# 40S ribosomal protein S15 (RpS15) in Drosophila melanogaster

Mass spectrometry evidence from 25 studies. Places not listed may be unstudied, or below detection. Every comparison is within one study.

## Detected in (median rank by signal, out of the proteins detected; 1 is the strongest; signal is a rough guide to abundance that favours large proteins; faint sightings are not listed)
- testis: no. 24 of 5700 (1 study)
- prepupa: no. 250 of 6900 (1 study)
- S2 cells: no. 180 of 1400 (1 study)
- flight muscle: no. 260 of 2200 (1 study)
- S2 cells (Drosophila melanogaster with Cricket paralysis virus): no. 210 of 1400 (1 study)
- whole body: no. 330 of 3100 (3 studies, 220 to 390)
- larva: no. 440 of 5100 (2 studies, 120 to 760)
- male accessory gland: no. 240 of 1500 (1 study)
- embryo: no. 260 of 1600 (1 study)
- S2R+ cells: no. 450 of 4200 (1 study)
- head: no. 510 of 5300 (3 studies, 370 to 580)
- trachea: no. 220 of 700 (1 study)
- midgut: no. 500 of 1400 (3 studies, 340 to 530)
- female reproductive tract: no. 710 of 1700 (1 study)

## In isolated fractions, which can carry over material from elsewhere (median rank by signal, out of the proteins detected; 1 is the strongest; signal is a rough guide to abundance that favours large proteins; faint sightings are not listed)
- embryo, nucleus: no. 19 of 3600 (1 study)
- Kc167 cells, nucleus: no. 63 of 3600 (1 study)
- L2-4 cells, soluble nuclear extract: no. 140 of 3800 (1 study)
- L2-4 cells, membranes: no. 160 of 3900 (1 study)
- L2-4 cells, cytoplasm: no. 150 of 3300 (1 study)
- S2 cells, lipid droplets: no. 180 of 4100 (1 study)
- L2-4 cells, final pellet: no. 220 of 3300 (1 study)
- L2-4 cells, chromatin: no. 230 of 3400 (1 study)
- brain, mitochondria: no. 540 of 2000 (1 study)

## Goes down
- POLγ exonuclease-deficient mtDNA mutator vs tamas wild-type control, in fat body of third instar Drosophila melanogaster larvae: 1.5× (n=4)

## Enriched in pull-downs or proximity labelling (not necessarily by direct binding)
- GFP-Aub pull-down in oskar mutant embryos vs GFP alone, in anti-GFP pull-downs from 0-2 h Drosophila melanogaster embryos expressing cytoplasmic GFP: 3.6× (n=4)
- NTAP-Ph pull-down vs mock pull-down, in anti-protein A pull-downs from cryo-milled Drosophila melanogaster embryos: 2.2× (n=3)
- Vasa-GFP pull-down vs GFP alone, in anti-GFP pull-downs from ovaries of transgenic Drosophila melanogaster flies: 4.7× (n=3)

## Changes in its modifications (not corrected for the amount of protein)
- K68 SUMOylation (diGly remnant on lysine) (Q7JZW2): 6xHis-SUMO-TR pull-down vs wild-type control pull-down, in ovaries of adult Drosophila melanogaster, Ni-affinity purified and K-GG enriched: quantified only in His-SUMO (n=3)